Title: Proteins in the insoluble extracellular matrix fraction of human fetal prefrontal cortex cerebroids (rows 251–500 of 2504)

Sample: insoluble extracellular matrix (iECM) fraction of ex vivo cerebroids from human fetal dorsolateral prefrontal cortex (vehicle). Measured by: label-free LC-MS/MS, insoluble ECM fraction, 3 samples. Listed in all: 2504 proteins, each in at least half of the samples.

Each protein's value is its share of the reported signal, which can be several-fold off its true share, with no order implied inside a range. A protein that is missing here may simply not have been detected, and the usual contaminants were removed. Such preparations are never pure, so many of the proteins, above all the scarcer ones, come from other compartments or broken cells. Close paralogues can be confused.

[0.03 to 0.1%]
gene,accession,protein,usual location
AARS1,P49588,"Alanine--tRNA ligase, cytoplasmic",cytoplasm and nucleus
ACO2,A2A274,"Aconitate hydratase, mitochondrial",
ACTN4,O43707,Alpha-actinin-4,nucleus and cytoplasm
ACTR2,P61160,Actin-related protein 2,cytoplasm and cytoskeleton
ACTR3,P61158,Actin-related protein 3,cytoplasm and cytoskeleton
AP1M1,Q9BXS5,AP-1 complex subunit mu-1,Golgi and cytoplasmic vesicle
APMAP,Q9HDC9,Adipocyte plasma membrane-associated protein,membrane
ARL6IP5,O75915,PRA1 family protein 3,endoplasmic reticulum and cell membrane
ARL8A,Q96BM9,ADP-ribosylation factor-like protein 8A,late endosome membrane and lysosome
ATIC,P31939,Bifunctional purine biosynthesis protein ATIC,cytoplasm and cytosol
ATL1,Q8WXF7,Atlastin-1,endoplasmic reticulum and Golgi
ATP5MF-PTCD1,G3V325,ATP5MF-PTCD1 readthrough,
ATP5PB,P24539,"ATP synthase peripheral stalk subunit b, mitochondrial",mitochondrion
ATP6V1H,Q9UI12,V-type proton ATPase subunit H,cytoplasmic vesicle and clathrin-coated vesicle membrane
BSG,P35613,Basigin,melanosome and cell membrane
CAD,P27708,Multifunctional protein CAD,cytoplasm and nucleus
CCAR2,Q8N163,Cell cycle and apoptosis regulator protein 2,nucleus and cytoplasm
CCT6A,P40227,T-complex protein 1 subunit zeta,cytoplasm
CDH2,P19022,Cadherin-2,cell membrane and sarcolemma
CHD3,Q12873,Chromodomain-helicase-DNA-binding protein 3,nucleus and pml body
CHD4,A0A0C4DGG9,Chromodomain-helicase-DNA-binding protein 4,
CLASP1,F8WA11,CLIP-associating protein 1,
CNTN1,Q12860,Contactin-1,cell membrane
COMT,P21964,Catechol O-methyltransferase,cytoplasm and cell membrane
COPB2,P35606,Coatomer subunit beta',cytoplasm and cytosol
CTNNA2,P26232,Catenin alpha-2,cell membrane and cytoplasm
CXADR,P78310,Coxsackievirus and adenovirus receptor,cell membrane and basolateral cell membrane
CYB5B,O43169,Cytochrome b5 type B,mitochondrion
CYRIA,Q9H0Q0,CYFIP-related Rac1 interactor A,membrane
DBN1,Q16643,Drebrin,cytoplasm and cell projection
DDAH2,O95865,Putative hydrolase DDAH2,cytoplasm and mitochondrion
DDOST,P39656,Dolichyl-diphosphooligosaccharide--protein glycosyltransferase 48 kDa subunit,endoplasmic reticulum
DSP,P15924,Desmoplakin,cell junction and desmosome
DYNLL1,P63167,"Dynein light chain 1, cytoplasmic",cytoplasm and cytoskeleton
E7EVH7,E7EVH7,Kinesin light chain,
EXOC4,Q96A65,Exocyst complex component 4,midbody and midbody ring
FLNA,P21333,Filamin-A,cytoplasm and cell cortex
FMNL2,Q96PY5,Formin-like protein 2,cytoplasm
GCN1,Q92616,Stalled ribosome sensor GCN1,cytoplasm
GDI1,P31150,Rab GDP dissociation inhibitor alpha,cytoplasm and Golgi
GNG2,G3V2N0,Guanine nucleotide-binding protein subunit gamma,
HNRNPA1,P09651,Heterogeneous nuclear ribonucleoprotein A1,nucleus and cytoplasm
HNRNPA2B1,P22626,Heterogeneous nuclear ribonucleoproteins A2/B1,nucleus and nucleoplasm
HNRNPA3,P51991,Heterogeneous nuclear ribonucleoprotein A3,nucleus
HNRNPL,P14866,Heterogeneous nuclear ribonucleoprotein L,nucleus and nucleoplasm
HNRNPUL2,Q1KMD3,Heterogeneous nuclear ribonucleoprotein U-like protein 2,nucleus
HP1BP3,Q5SSJ5,Heterochromatin protein 1-binding protein 3,nucleus and chromosome
HSPD1,P10809,"60 kDa heat shock protein, mitochondrial",mitochondrion
IARS1,P41252,"Isoleucine--tRNA ligase, cytoplasmic",cytoplasm and cytosol
IMMT,Q16891,MICOS complex subunit MIC60,mitochondrion
INA,Q16352,Alpha-internexin,
IPO7,O95373,Importin-7,cytoplasm and nucleus
JUP,P14923,Junction plakoglobin,cell junction and adherens junction
KIF5B,P33176,Kinesin-1 heavy chain,cytoplasm and cytoskeleton
L1CAM,P32004,Neural cell adhesion molecule L1,cell membrane and cell projection
LMAN2,Q12907,Vesicular integral-membrane protein VIP36,endoplasmic reticulum and Golgi
LRP1,Q07954,Prolow-density lipoprotein receptor-related protein 1,cell membrane and membrane
MAP2,P11137,Microtubule-associated protein 2,cytoplasm and cytoskeleton
MAP4K4,E7EN19,Mitogen-activated protein kinase kinase kinase kinase 4,
MAPK1,P28482,Mitogen-activated protein kinase 1,cytoplasm and cytoskeleton
MGST3,Q5VV89,Microsomal glutathione S-transferase 3,
MLEC,Q14165,Malectin,endoplasmic reticulum
NCDN,Q9UBB6,Neurochondrin,cytoplasm and cytosol
NFIB,Q5VW26,Nuclear factor 1,
NSDHL,Q15738,"Sterol-4-alpha-carboxylate 3-dehydrogenase, decarboxylating",endoplasmic reticulum and lipid droplet
NUP155,O75694,Nuclear pore complex protein Nup155,nucleus and nuclear pore complex
PCBP2,Q15366,Poly(rC)-binding protein 2,nucleus and cytoplasm
PHB2,Q99623,Prohibitin-2,mitochondrion and cytoplasm
PLXNA2,O75051,Plexin-A2,cell membrane
POR,P16435,NADPH--cytochrome P450 reductase,endoplasmic reticulum
PPP2CB,P62714,Serine/threonine-protein phosphatase 2A catalytic subunit beta isoform,cytoplasm and nucleus
PPP2R5D,Q14738,Serine/threonine-protein phosphatase 2A 56 kDa regulatory subunit delta isoform,cytoplasm and nucleus
PRKACB,A0A0A0MS54,cAMP-dependent protein kinase catalytic subunit beta,
PRXL2A,Q9BRX8,Peroxiredoxin-like 2A,cytoplasm and secreted
PSMD8,P48556,26S proteasome non-ATPase regulatory subunit 8,
RAB18,Q9NP72,Ras-related protein Rab-18,endoplasmic reticulum and Golgi
RAB3A,P20336,Ras-related protein Rab-3A,cytoplasm and cytosol
RAB3GAP2,Q9H2M9,Rab3 GTPase-activating protein non-catalytic subunit,cytoplasm and endoplasmic reticulum
RAN,J3KQE5,GTP-binding nuclear protein Ran,
RAP1GDS1,P52306,Rap1 GTPase-GDP dissociation stimulator 1,cytoplasm and cytosol
RPL18,J3QQ67,60S ribosomal protein L18,
RPL6,Q02878,Large ribosomal subunit protein eL6,cytoplasm and cytosol
RPL7,P18124,Large ribosomal subunit protein uL30,cytoplasm
RPLP0,P05388,Large ribosomal subunit protein uL10,nucleus and cytoplasm
RPS9,P46781,Small ribosomal subunit protein uS4,cytoplasm and nucleus
RUFY3,Q7L099,Protein RUFY3,cytoplasm and endomembrane system
SAR1A,Q9NR31,Small COPII coat GTPase SAR1A,endoplasmic reticulum and Golgi
SLC1A3,P43003,Excitatory amino acid transporter 1,cell membrane
SPTAN1,A0A0D9SGF6,"Spectrin alpha chain, non-erythrocytic 1",
SRC,P12931,Proto-oncogene tyrosine-protein kinase Src,cell membrane and mitochondrion
SRP68,Q9UHB9,Signal recognition particle subunit SRP68,cytoplasm and nucleus
STT3B,Q8TCJ2,Dolichyl-diphosphooligosaccharide--protein glycosyltransferase subunit STT3B,endoplasmic reticulum
STX1B,P61266,Syntaxin-1B,membrane and nucleus
SUGP2,M0R2Z9,SURP and G-patch domain-containing protein 2,
TBCD,J3KR97,Tubulin-specific chaperone D,
TMEM35A,Q53FP2,Novel acetylcholine receptor chaperone,peroxisome and cytoplasmic vesicle
TMEM43,Q9BTV4,Transmembrane protein 43,endoplasmic reticulum and nucleus
TNPO2,O14787,Transportin-2,cytoplasm and nucleus
TRIM28,Q13263,Transcription intermediary factor 1-beta,nucleus
TUBAL3,A6NHL2,Tubulin alpha chain-like 3,cytoplasm and cytoskeleton
UBA6,A0AVT1,Ubiquitin-like modifier-activating enzyme 6,
USP5,P45974,Ubiquitin carboxyl-terminal hydrolase 5,cytoplasm and stress granule
VARS1,P26640,Valine--tRNA ligase,
WDR47,O94967,WD repeat-containing protein 47,cytoplasm and cytoskeleton

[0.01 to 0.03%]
gene,accession,protein,usual location
ABHD6,Q9BV23,Monoacylglycerol lipase ABHD6,late endosome membrane and lysosome
ACSL3,O95573,Fatty acid CoA ligase Acsl3,mitochondrion and peroxisome
ACTR1A,P61163,Alpha-centractin,cytoplasm and cytoskeleton
ADD1,P35611,Alpha-adducin,cytoplasm and cytoskeleton
ADH5,P11766,Alcohol dehydrogenase class-3,cytoplasm
AFDN,J3KN01,Afadin,
AFG3L2,Q9Y4W6,Mitochondrial inner membrane m-AAA protease component AFG3L2,mitochondrion
AHCY,P23526,Adenosylhomocysteinase,cytoplasm and melanosome
ALDH2,P05091,"Aldehyde dehydrogenase, mitochondrial",mitochondrion
ANXA6,P08133,Annexin A6,cytoplasm and melanosome
AP3B2,Q13367,AP-3 complex subunit beta-2,cytoplasmic vesicle and clathrin-coated vesicle membrane
API5,Q9BZZ5,Apoptosis inhibitor 5,nucleus and cytoplasm
ARHGEF2,V9GYM8,Rho guanine nucleotide exchange factor 2,
ATAT1,Q5SQI0,Alpha-tubulin N-acetyltransferase 1,cytoplasm and membrane
ATP1A1,P05023,Sodium/potassium-transporting ATPase subunit alpha-1,cell membrane and basolateral cell membrane
ATP1B1,P05026,Sodium/potassium-transporting ATPase subunit beta-1,cell membrane and apical cell membrane
ATP1B3,P54709,Sodium/potassium-transporting ATPase subunit beta-3,apical cell membrane and basolateral cell membrane
ATP2B4,P23634,Plasma membrane calcium-transporting ATPase 4,cell membrane and cell projection
ATP6V0A1,Q93050,V-type proton ATPase 116 kDa subunit a 1,cytoplasmic vesicle and clathrin-coated vesicle membrane
BASP1,P80723,Brain acid soluble protein 1,cell membrane and cell projection
BAX,Q07812,Apoptosis regulator BAX,mitochondrion and cytoplasm
BCR,P11274,Breakpoint cluster region protein,postsynaptic density and cell projection
CAPN1,P07384,Calpain-1 catalytic subunit,cytoplasm and cell membrane
CASK,O14936,Peripheral plasma membrane protein CASK,nucleus and cytoplasm
CEP170,Q5SW79,Centrosomal protein of 170 kDa,cytoplasm and cytoskeleton
CISD1,Q9NZ45,CDGSH iron-sulfur domain-containing protein 1,mitochondrion
COPG1,Q9Y678,Coatomer subunit gamma-1,cytoplasm and Golgi
CORO1C,Q9ULV4,Coronin-1C,cell membrane and cell projection
CORO2B,Q9UQ03,Coronin-2B,cytoplasm and cytoskeleton
COX4I1,P13073,"Cytochrome c oxidase subunit 4 isoform 1, mitochondrial",mitochondrion
CPNE3,O75131,Copine-3,nucleus and cytoplasm
CTBP1,Q13363,C-terminal-binding protein 1,cytoplasm and nucleus
DARS1,P14868,"Aspartate--tRNA ligase, cytoplasmic",cytoplasm and cytosol
DDX3X,A0A0D9SF53,ATP-dependent RNA helicase DDX3X,
DDX5,J3KTA4,Probable ATP-dependent RNA helicase DDX5,
DDX6,P26196,Probable ATP-dependent RNA helicase DDX6,cytoplasm and p-body
DHCR7,Q9UBM7,7-dehydrocholesterol reductase,endoplasmic reticulum
DYNC1LI1,Q9Y6G9,Cytoplasmic dynein 1 light intermediate chain 1,cytoplasm and chromosome
EEF1A2,Q05639,Elongation factor 1-alpha 2,endoplasmic reticulum
EHD1,A0A024R571,EH domain-containing protein 1,
EIF3A,Q14152,Eukaryotic translation initiation factor 3 subunit A,cytoplasm
EIF4G1,Q04637,Eukaryotic translation initiation factor 4 gamma 1,cytoplasm and nucleus
ELAVL3,Q14576,ELAV-like protein 3,
ENO1,P06733,Alpha-enolase,cytoplasm and cell membrane
EPB41L1,Q9H4G0,Band 4.1-like protein 1,cytoplasm and cytoskeleton
EPRS1,P07814,Bifunctional glutamate/proline--tRNA ligase,cytoplasm and cytosol
ERGIC1,Q969X5,Endoplasmic reticulum-Golgi intermediate compartment protein 1,endoplasmic reticulum and Golgi
EXOC2,Q96KP1,Exocyst complex component 2,midbody and midbody ring
EXOC8,Q8IYI6,Exocyst complex component 8,cytoplasm and perinuclear region
EZR,P15311,Ezrin,apical cell membrane and cell projection
FARSB,Q9NSD9,Phenylalanine--tRNA ligase beta subunit,cytoplasm
FLOT2,Q14254,Flotillin-2,cell membrane and membrane
GANAB,Q14697,Neutral alpha-glucosidase AB,endoplasmic reticulum and Golgi
GART,P22102,Trifunctional purine biosynthetic protein adenosine-3,
GET3,O43681,ATPase GET3,cytoplasm and endoplasmic reticulum
GLG1,Q92896,Golgi apparatus protein 1,Golgi and cytoplasm
GNA11,P29992,Guanine nucleotide-binding protein subunit alpha-11,cell membrane and cytoplasm
GNAI1,P63096,Guanine nucleotide-binding protein G(i) subunit alpha-1,nucleus and cytoplasm
GNAI3,P08754,Guanine nucleotide-binding protein G(i) subunit alpha-3,cytoplasm and cell membrane
GPC2,Q8N158,Glypican-2,cell membrane and secreted
GPD1L,Q8N335,Glycerol-3-phosphate dehydrogenase 1-like protein,cytoplasm
HMGCS1,Q01581,"Hydroxymethylglutaryl-CoA synthase, cytoplasmic",cytoplasm
HPRT1,P00492,Hypoxanthine-guanine phosphoribosyltransferase,cytoplasm
HRAS,P01112,GTPase HRas,cell membrane and Golgi
HSPA4,P34932,Heat shock 70 kDa protein 4,cytoplasm
HSPA9,P38646,"Stress-70 protein, mitochondrial",mitochondrion and nucleus
HSPB1,P04792,Heat shock protein beta-1,cytoplasm and nucleus
IDH1,O75874,Isocitrate dehydrogenase [NADP] cytoplasmic,cytoplasm and cytosol
ISLR2,Q6UXK2,Immunoglobulin superfamily containing leucine-rich repeat protein 2,cell membrane
KHDRBS1,Q07666,"KH domain-containing, RNA-binding, signal transduction-associated protein 1",nucleus and cytoplasm
L7N2F9,L7N2F9,V-SNARE coiled-coil homology domain-containing protein,
LARS1,Q9P2J5,"Leucine--tRNA ligase, cytoplasmic",cytoplasm
LLGL1,Q15334,Lethal(2) giant larvae protein homolog 1,early endosome membrane and Golgi
LMNB2,Q03252,Lamin-B2,nucleus
LRRC40,Q9H9A6,Leucine-rich repeat-containing protein 40,
LRRC47,Q8N1G4,Leucine-rich repeat-containing protein 47,
LRRC59,Q96AG4,Leucine-rich repeat-containing protein 59,microsome membrane and endoplasmic reticulum
MACROH2A1,O75367,Core histone macro-H2A.1,nucleus and chromosome
MACROH2A2,Q9P0M6,Core histone macro-H2A.2,nucleus and chromosome
MARS1,P56192,"Methionine--tRNA ligase, cytoplasmic",cytoplasm and cytosol
MDH2,P40926,"Malate dehydrogenase, mitochondrial",mitochondrion
MYO18A,Q92614,Unconventional myosin-XVIIIa,Golgi and cytoplasm
MYO6,A0A0A0MRM8,Unconventional myosin-VI,
NARS1,O43776,"Asparagine--tRNA ligase, cytoplasmic",cytoplasm
NDUFA9,Q16795,"NADH dehydrogenase [ubiquinone] 1 alpha subcomplex subunit 9, mitochondrial",mitochondrion
NDUFB4,O95168,NADH dehydrogenase [ubiquinone] 1 beta subcomplex subunit 4,mitochondrion
NDUFS1,P28331,"NADH-ubiquinone oxidoreductase 75 kDa subunit, mitochondrial",mitochondrion
NDUFS2,O75306,"NADH dehydrogenase [ubiquinone] iron-sulfur protein 2, mitochondrial",mitochondrion
NES,P48681,Nestin,
NONO,Q15233,Non-POU domain-containing octamer-binding protein,nucleus and nucleolus
NOP58,Q9Y2X3,Nucleolar protein 58,nucleus and nucleolus
NUP107,P57740,Nuclear pore complex protein Nup107,nucleus and nuclear pore complex
NUP133,Q8WUM0,Nuclear pore complex protein Nup133,nucleus and nuclear pore complex
NUP160,Q12769,Nuclear pore complex protein Nup160,nucleus and nuclear pore complex
NUP205,Q92621,Nuclear pore complex protein Nup205,nucleus and nuclear pore complex
NUP98,P52948,Nuclear pore complex protein Nup98-Nup96,nucleus and nuclear pore complex
OGA,O60502,Protein O-GlcNAcase,nucleus and cytoplasm
OSBPL8,Q9BZF1,Oxysterol-binding protein-related protein 8,endoplasmic reticulum and nucleus
OTUB1,J3KR44,Ubiquitin thioesterase,
PAICS,P22234,Bifunctional phosphoribosylaminoimidazole carboxylase/phosphoribosylaminoimidazole succinocarboxamide synthetase,
PDE1A,P54750,"Dual specificity calcium/calmodulin-dependent 3',5'-cyclic nucleotide phosphodiesterase 1A",
PGRMC2,O15173,Membrane-associated progesterone receptor component 2,membrane and nucleus
PHIP,Q8WWQ0,PH-interacting protein,nucleus
PICALM,Q13492,Phosphatidylinositol-binding clathrin assembly protein,cell membrane and membrane
PPP2R5E,Q16537,Serine/threonine-protein phosphatase 2A 56 kDa regulatory subunit epsilon isoform,cytoplasm
PRPF6,O94906,Pre-mRNA-processing factor 6,nucleus and nucleoplasm
PSMD11,O00231,26S proteasome non-ATPase regulatory subunit 11,nucleus and cytoplasm
PSMD7,P51665,26S proteasome non-ATPase regulatory subunit 7,
RABGAP1,Q9Y3P9,Rab GTPase-activating protein 1,cytoplasm and cytosol
RANBP2,P49792,E3 SUMO-protein ligase RanBP2,nucleus and nuclear pore complex
RAP1B,P61224,Ras-related protein Rap-1b,cell membrane and cytoplasm
RAP2A,P10114,Ras-related protein Rap-2a,midbody and cell projection
RDH11,Q8TC12,Retinol dehydrogenase 11,endoplasmic reticulum
RHOT1,Q8IXI2,Mitochondrial Rho GTPase 1,mitochondrion
RPL3,P39023,Large ribosomal subunit protein uL3,nucleus and nucleolus
RPS15A,P62244,Small ribosomal subunit protein uS8,cytoplasm and nucleus
RPS16,P62249,Small ribosomal subunit protein uS9,cytoplasm and nucleus
RPS3A,P61247,Small ribosomal subunit protein eS1,cytoplasm and nucleus
RPS6,P62753,Small ribosomal subunit protein eS6,cytoplasm and nucleus
SARM1,Q6SZW1,NAD(+) hydrolase SARM1,cytoplasm and cell projection
SARS,Q5T5C7,"Serine--tRNA ligase, cytoplasmic",
SBF1,O95248,Myotubularin-related protein 5,cytoplasm and perinuclear region
SCCPDH,Q8NBX0,Saccharopine dehydrogenase-like oxidoreductase,
SEC24C,P53992,Protein transport protein Sec24C,cytoplasmic vesicle and copii-coated vesicle membrane
SEPT11,D6RER5,Septin-11,
SEPTIN3,Q9UH03,Neuronal-specific septin-3,cytoplasm and cytoskeleton
SEPTIN5,Q99719,Septin-5,cytoplasm and cytoskeleton
SGPL1,O95470,Sphingosine-1-phosphate lyase 1,endoplasmic reticulum
SLC25A22,Q9H936,Mitochondrial glutamate carrier 1,mitochondrion
SNAP91,O60641,Clathrin coat assembly protein AP180,cell membrane and membrane
SRGAP2,O75044,SLIT-ROBO Rho GTPase-activating protein 2,cell membrane and cell projection
SRGAP3,O43295,SLIT-ROBO Rho GTPase-activating protein 3,
STT3A,P46977,Dolichyl-diphosphooligosaccharide--protein glycosyltransferase subunit STT3A,endoplasmic reticulum
SYP,P08247,Synaptophysin,cytoplasmic vesicle and secretory vesicle
TMED9,Q9BVK6,Transmembrane emp24 domain-containing protein 9,endoplasmic reticulum and Golgi
TMEM33,P57088,Transmembrane protein 33,endoplasmic reticulum and melanosome
TMX1,Q9H3N1,Thioredoxin-related transmembrane protein 1,endoplasmic reticulum and mitochondrion
TOMM70,O94826,Mitochondrial import receptor subunit TOM70,mitochondrion
TPR,P12270,Nucleoprotein TPR,nucleus and nuclear pore complex
TUBB6,Q9BUF5,Tubulin beta-6 chain,cytoplasm and cytoskeleton
UQCRC2,P22695,"Cytochrome b-c1 complex subunit 2, mitochondrial",mitochondrion
USP9X,Q93008,Ubiquitin carboxyl-terminal hydrolase 9X,cytoplasm and cytosol
VAC14,Q08AM6,Protein VAC14 homolog,endosome membrane and microsome membrane
XPO7,E7ESC6,Exportin-7,
XPOT,O43592,Exportin-T,nucleus and cytoplasm
YWHAB,P31946,14-3-3 protein beta/alpha,cytoplasm and melanosome